Human cultured cells treated with the covalent PIN1 inhibitor CL71 versus DMSO [1-188 of 755]

Human cells were treated with CL71, a covalent inhibitor of PIN1, or with the DMSO vehicle, and whole-cell proteomes were compared using TMT labelling. PIN1 is a peptidyl-prolyl isomerase that flips phosphorylated Ser/Thr-Pro bonds between cis and trans and so regulates many signalling proteins. Covalent inhibitors of this kind carry a reactive group that attaches to a cysteine in the PIN1 active site. The study does not name the cell line.

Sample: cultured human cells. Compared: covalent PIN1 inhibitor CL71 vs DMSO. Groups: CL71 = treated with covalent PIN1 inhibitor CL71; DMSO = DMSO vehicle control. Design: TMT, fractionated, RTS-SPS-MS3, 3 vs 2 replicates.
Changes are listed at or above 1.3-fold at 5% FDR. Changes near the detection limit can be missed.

Of 7264 proteins tested, 362 were higher and 393 lower in “CL71” than in “DMSO”.

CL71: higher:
• OSGIN1 Oxidative stress-induced growth inhibitor 1 [Q9UJX0]: 7.2×
• CYP4F11 Cytochrome P450 4F11 [Q9HBI6]: 5×
• SRXN1 Sulfiredoxin-1 [Q9BYN0]: 4.9×
• FTL Ferritin light chain [P02792]: 4.9×
• HMOX1 Heme oxygenase 1 [P09601]: 4.6×
• CDKN1A Cyclin-dependent kinase inhibitor 1 [P38936]: 3.6×
• ALAS1 5-aminolevulinate synthase, non-specific, mitochondrial [P13196]: 3.5×
• NFE2L2 Nuclear factor erythroid 2-related factor 2 [Q16236]: 3.4×
• CBR3 Carbonyl reductase [NADPH] 3 [O75828]: 3.3×
• ABHD4 (Lyso)-N-acylphosphatidylethanolamine lipase [Q8TB40]: 3.3×
• HECW1 E3 ubiquitin-protein ligase HECW1 [Q76N89]: 3.2×
• MAP2 Microtubule-associated protein 2 [P11137]: 3.1×
• GDF15 Growth/differentiation factor 15 [Q99988]: 2.9×
• SLC7A11 Cystine/glutamate transporter [Q9UPY5]: 2.7×
• GCLM Glutamate--cysteine ligase regulatory subunit [P48507]: 2.5×
• ABCB6 ATP-binding cassette sub-family B member 6 [Q9NP58]: 2.4×
• WSB1 WD repeat and SOCS box-containing protein 1 [Q9Y6I7]: 2.4×
• GULP1 PTB domain-containing engulfment adapter protein 1 [Q9UBP9]: 2.3×
• CCNE1 G1/S-specific cyclin-E1 [P24864]: 2.3×
• AKR1C3 Aldo-keto reductase family 1 member C3 [P42330]: 2.2×
• GCLC Glutamate--cysteine ligase catalytic subunit [P48506]: 2.2×
• DNAJB4 DnaJ homolog subfamily B member 4 [Q9UDY4]: 2.2×
• KIAA1217 Sickle tail protein homolog [Q5T5P2]: 2.2×
• NQO1 NAD(P)H dehydrogenase [quinone] 1 [P15559]: 2.2×
• GLA Alpha-galactosidase A [P06280]: 2.1×
• NCOA4 Nuclear receptor coactivator 4 [Q13772]: 2.1×
• PIM2 Serine/threonine-protein kinase pim-2 [Q9P1W9]: 2.1×
• HSPB8 Heat shock protein beta-8 [Q9UJY1]: 2×
• SOD1 Superoxide dismutase [Cu-Zn] [P00441]: 2×
• B4GALNT1 Beta-1,4 N-acetylgalactosaminyltransferase 1 [Q00973]: 2×
• PIR Pirin [O00625]: 2×
• CCND3 G1/S-specific cyclin-D3 [P30281]: 2×
• NUMBL Numb-like protein [Q9Y6R0]: 2×
• CTSV Cathepsin L2 [O60911]: 1.9×
• SFN 14-3-3 protein sigma [P31947]: 1.9×
• ME1 NADP-dependent malic enzyme [P48163]: 1.9×
• FTH1 Ferritin heavy chain [P02794]: 1.9×
• GPAT3 Glycerol-3-phosphate acyltransferase 3 [Q53EU6]: 1.9×
• SFXN5 Sideroflexin-5 [Q8TD22]: 1.9×
• TMEM59 Transmembrane protein 59 [Q9BXS4]: 1.9×
• HKDC1 Hexokinase HKDC1 [Q2TB90]: 1.9×
• PHLDA3 Pleckstrin homology-like domain family A member 3 [Q9Y5J5]: 1.9×
• IQCA1L IQ and AAA domain-containing protein 1-like [A6NCM1]: 1.9×
• EID2 EP300-interacting inhibitor of differentiation 2 [Q8N6I1]: 1.9×
• PDLIM3 PDZ and LIM domain protein 3 [Q53GG5]: 1.9×
• ASB7 Ankyrin repeat and SOCS box protein 7 [Q9H672]: 1.8×
• WDR45 WD repeat domain phosphoinositide-interacting protein 4 [Q9Y484]: 1.8×
• LIPH Lipase member H [Q8WWY8]: 1.8×
• LGALS8 Galectin-8 [O00214]: 1.8×
• CCNE2 G1/S-specific cyclin-E2 [O96020]: 1.8×
• CHPF2 Chondroitin sulfate glucuronyltransferase [Q9P2E5]: 1.8×
• UNKL Putative E3 ubiquitin-protein ligase UNKL [E9PDK2]: 1.8×
• STK17A Serine/threonine-protein kinase 17A [Q9UEE5]: 1.8×
• CCN1 CCN family member 1 [O00622]: 1.8×
• TNFSF9 Tumor necrosis factor ligand superfamily member 9 [P41273]: 1.8×
• MICB MHC class I polypeptide-related sequence B [Q29980]: 1.8×
• EPDR1 Mammalian ependymin-related protein 1 [Q9UM22]: 1.7×
• HTATIP2 Protein HTATIP2 [Q9BUP3]: 1.7×
• BPGM Bisphosphoglycerate mutase [P07738]: 1.7×
• GBA2 Non-lysosomal glucosylceramidase [Q9HCG7]: 1.7×
• MAGEA2 Melanoma-associated antigen 2 [P43356]: 1.7×
• APOL2 Apolipoprotein L2 [Q9BQE5]: 1.7×
• SESN2 Sestrin-2 [P58004]: 1.7×
• ACTBL2 Beta-actin-like protein 2 [Q562R1]: 1.7×
• SNX16 Sorting nexin-16 [P57768]: 1.7×
• SGO2 Shugoshin 2 [Q562F6]: 1.7×
• GSR Glutathione reductase, mitochondrial [P00390]: 1.7×
• ZNF600 Zinc finger protein 600 [Q6ZNG1]: 1.7×
• MSMO1 Methylsterol monooxygenase 1 [Q15800]: 1.7×
• YPEL5 Protein yippee-like 5 [P62699]: 1.7×
• TNFRSF10B Tumor necrosis factor receptor superfamily member 10B [O14763]: 1.7×
• C12orf60 Uncharacterized protein C12orf60 [Q5U649]: 1.7×
• NAV3 Neuron navigator 3 [Q8IVL0]: 1.7×
• GPC1 Glypican-1 [P35052]: 1.7×
• CCND1 G1/S-specific cyclin-D1 [P24385]: 1.7×
• DNAJA4 DnaJ homolog subfamily A member 4 [Q8WW22]: 1.7×
• KCNAB2 Voltage-gated potassium channel subunit beta-2 [Q13303]: 1.7×
• BLVRB Flavin reductase (NADPH) [P30043]: 1.6×
• TSPAN9 Tetraspanin-9 [O75954]: 1.6×
• HSPA6 Heat shock 70 kDa protein 6 [P17066]: 1.6×
• CDKN2B Cyclin-dependent kinase 4 inhibitor B [P42772]: 1.6×
• NIBAN1 Protein Niban 1 [Q9BZQ8]: 1.6×
• BAG3 BAG family molecular chaperone regulator 3 [O95817]: 1.6×
• NQO2 Ribosyldihydronicotinamide dehydrogenase [quinone] [P16083]: 1.6×
• CCP110 Centriolar coiled-coil protein of 110 kDa [O43303]: 1.6×
• WDR53 WD repeat-containing protein 53 [Q7Z5U6]: 1.6×
• SLC12A4 Solute carrier family 12 member 4 [Q9UP95]: 1.6×
• ABCD1 ATP-binding cassette sub-family D member 1 [P33897]: 1.6×
• APPBP2 Amyloid protein-binding protein 2 [Q92624]: 1.6×
• ESCO2 N-acetyltransferase ESCO2 [Q56NI9]: 1.6×
• CKAP2 Cytoskeleton-associated protein 2 [Q8WWK9]: 1.6×
• CYTH1 Cytohesin-1 [Q15438]: 1.6×
• PHLDB3 Pleckstrin homology-like domain family B member 3 [Q6NSJ2]: 1.6×
• DNAJB14 DnaJ homolog subfamily B member 14 [Q8TBM8]: 1.6×

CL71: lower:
• SOX4 Transcription factor SOX-4 [Q06945]: 2.9×
• CDCA7 Cell division cycle-associated protein 7 [Q9BWT1]: 2.7×
• PDE4B 3',5'-cyclic-AMP phosphodiesterase 4B [Q07343]: 2.6×
• SLC38A2 Sodium-coupled neutral amino acid symporter 2 [Q96QD8]: 2.5×
• HOXB8 Homeobox protein Hox-B8 [P17481]: 2.5×
• GPX4 Phospholipid hydroperoxide glutathione peroxidase GPX4 [P36969]: 2.3×
• USP48 Ubiquitin carboxyl-terminal hydrolase 48 [Q86UV5]: 2.3×
• PATZ1 POZ-, AT hook-, and zinc finger-containing protein 1 [Q9HBE1]: 2.2×
• F3 Tissue factor [P13726]: 2.2×
• STMN3 Stathmin-3 [Q9NZ72]: 2.1×
• IVNS1ABP Influenza virus NS1A-binding protein [Q9Y6Y0]: 2.1×
• TFAP4 Transcription factor AP-4 [Q01664]: 2.1×
• TNS4 Tensin-4 [Q8IZW8]: 2.1×
• GLI2 Zinc finger protein GLI2 [P10070]: 2.1×
• ZNF692 Zinc finger protein 692 [Q9BU19]: 2×
• SORL1 Sortilin-related receptor [Q92673]: 2×
• ODC1 Ornithine decarboxylase [P11926]: 2×
• SELENOH Selenoprotein H [Q8IZQ5]: 2×
• P3H4 Endoplasmic reticulum protein SC65 [Q92791]: 2×
• JAG2 Protein jagged-2 [Q9Y219]: 2×
• JADE2 E3 ubiquitin-protein ligase Jade-2 [Q9NQC1]: 2×
• GPX1 Glutathione peroxidase 1 [P07203]: 2×
• SREBF1 Sterol regulatory element-binding protein 1 [P36956]: 2×
• CPA4 Carboxypeptidase A4 [Q9UI42]: 2×
• RNF220 E3 ubiquitin-protein ligase RNF220 [Q5VTB9]: 2×
• RTEL1 Regulator of telomere elongation helicase 1 [Q9NZ71]: 1.9×
• DDX11L8 Putative ATP-dependent DNA helicase DDX11-like protein 8 [A8MPP1]: 1.9×
• TCEAL4 Transcription elongation factor A protein-like 4 [Q96EI5]: 1.9×
• FIZ1 Flt3-interacting zinc finger protein 1 [Q96SL8]: 1.9×
• PCGF6 Polycomb group RING finger protein 6 [Q9BYE7]: 1.9×
• CYP24A1 1,25-dihydroxyvitamin D(3) 24-hydroxylase, mitochondrial [Q07973]: 1.9×
• LIX1L LIX1-like protein [Q8IVB5]: 1.9×
• PHF19 PHD finger protein 19 [Q5T6S3]: 1.9×
• RSAD1 Radical S-adenosyl methionine domain-containing protein 1, mitochondrial [Q9HA92]: 1.9×
• KITLG Kit ligand [P21583]: 1.8×
• TRDMT1 tRNA (cytosine(38)-C(5))-methyltransferase [O14717]: 1.8×
• LIAS Lipoyl synthase, mitochondrial [O43766]: 1.8×
• G2E3 G2/M phase-specific E3 ubiquitin-protein ligase [Q7L622]: 1.8×
• PTGES2 Prostaglandin E synthase 2 [Q9H7Z7]: 1.8×
• NOVA2 RNA-binding protein Nova-2 [Q9UNW9]: 1.8×
• FANCA Fanconi anemia group A protein [O15360]: 1.8×
• RCOR2 REST corepressor 2 [Q8IZ40]: 1.8×
• SCARA3 Scavenger receptor class A member 3 [Q6AZY7]: 1.8×
• LAMA5 Laminin subunit alpha-5 [O15230]: 1.8×
• RCCD1 RCC1 domain-containing protein 1 [A6NED2]: 1.8×
• IRS1 Insulin receptor substrate 1 [P35568]: 1.7×
• ARG2 Arginase-2, mitochondrial [P78540]: 1.7×
• TEDC2 Tubulin epsilon and delta complex protein 2 [Q7L2K0]: 1.7×
• CDC25B M-phase inducer phosphatase 2 [P30305]: 1.7×
• MTUS1 Microtubule-associated tumor suppressor 1 [Q9ULD2]: 1.7×
• NOS1AP Carboxyl-terminal PDZ ligand of neuronal nitric oxide synthase protein [O75052]: 1.7×
• TOPORS E3 ubiquitin-protein ligase Topors [Q9NS56]: 1.7×
• SSBP4 Single-stranded DNA-binding protein 4 [Q9BWG4]: 1.7×
• TRIM27 Zinc finger protein RFP [P14373]: 1.7×
• GCAT 2-amino-3-ketobutyrate coenzyme A ligase, mitochondrial [O75600]: 1.7×
• COL6A1 Collagen alpha-1(VI) chain [P12109]: 1.7×
• IFT172 Intraflagellar transport protein 172 homolog [Q9UG01]: 1.7×
• TIAM1 Rho guanine nucleotide exchange factor TIAM1 [Q13009]: 1.7×
• CELSR1 Cadherin EGF LAG seven-pass G-type receptor 1 [Q9NYQ6]: 1.7×
• CDT1 DNA replication factor Cdt1 [Q9H211]: 1.7×
• ZNF827 Zinc finger protein 827 [Q17R98]: 1.7×
• AP5Z1 AP-5 complex subunit zeta-1 [O43299]: 1.7×
• CIBAR1 CBY1-interacting BAR domain-containing protein 1 [A1XBS5]: 1.7×
• CDCA7L Cell division cycle-associated 7-like protein [Q96GN5]: 1.6×
• C1orf226 Uncharacterized protein C1orf226 [A1L170]: 1.6×
• ZMYM3 Zinc finger MYM-type protein 3 [Q14202]: 1.6×
• ARHGAP29 Rho GTPase-activating protein 29 [Q52LW3]: 1.6×
• SOCS6 Suppressor of cytokine signaling 6 [O14544]: 1.6×
• DDX11 ATP-dependent DNA helicase DDX11 [Q96FC9]: 1.6×
• MTMR4 Phosphatidylinositol-3,5-bisphosphate 3-phosphatase MTMR4 [Q9NYA4]: 1.6×
• KLK6 Kallikrein-6 [Q92876]: 1.6×
• MUTYH Adenine DNA glycosylase [Q9UIF7]: 1.6×
• GLT8D1 Glycosyltransferase 8 domain-containing protein 1 [Q68CQ7]: 1.6×
• FXYD5 FXYD domain-containing ion transport regulator 5 [Q96DB9]: 1.6×
• SLC20A1 Sodium-dependent phosphate transporter 1 [Q8WUM9]: 1.6×
• SPAG7 Sperm-associated antigen 7 [O75391]: 1.6×
• CCDC14 Coiled-coil domain-containing protein 14 [Q49A88]: 1.6×
• MACC1 Metastasis-associated in colon cancer protein 1 [Q6ZN28]: 1.6×
• BCAM Basal cell adhesion molecule [P50895]: 1.6×
• MTERF1 Transcription termination factor 1, mitochondrial [Q99551]: 1.6×
• TIPIN TIMELESS-interacting protein [Q9BVW5]: 1.6×
• HIRIP3 HIRA-interacting protein 3 [Q9BW71]: 1.6×
• CEP135 Centrosomal protein of 135 kDa [Q66GS9]: 1.6×
• TIMM8B Mitochondrial import inner membrane translocase subunit Tim8 B [Q9Y5J9]: 1.6×
• LARGE2 Xylosyl- and glucuronyltransferase LARGE2 [Q8N3Y3]: 1.6×
• MRNIP MRN complex-interacting protein [Q6NTE8]: 1.6×
• VSNL1 Visinin-like protein 1 [P62760]: 1.6×
• TTC31 Tetratricopeptide repeat protein 31 [Q49AM3]: 1.6×
• MIS18BP1 Mis18-binding protein 1 [Q6P0N0]: 1.6×
• EGFR Epidermal growth factor receptor [P00533]: 1.6×
• GJC1 Gap junction gamma-1 protein [P36383]: 1.6×
• MGA MAX gene-associated protein [Q8IWI9]: 1.6×
• MMP15 Matrix metalloproteinase-15 [P51511]: 1.6×
• ESRP1 Epithelial splicing regulatory protein 1 [Q6NXG1]: 1.6×

The rise is dominated by targets of the NRF2 antioxidant programme, including HMOX1, NQO1, SRXN1, GCLM, GCLC, SLC7A11 and OSGIN1, with NFE2L2 itself up about 3.4-fold. This is the typical response to a reactive electrophile and may reflect the compound's chemistry as much as the loss of PIN1 activity. Several selenoproteins fall, among them GPX4, GPX1 and SELENOH.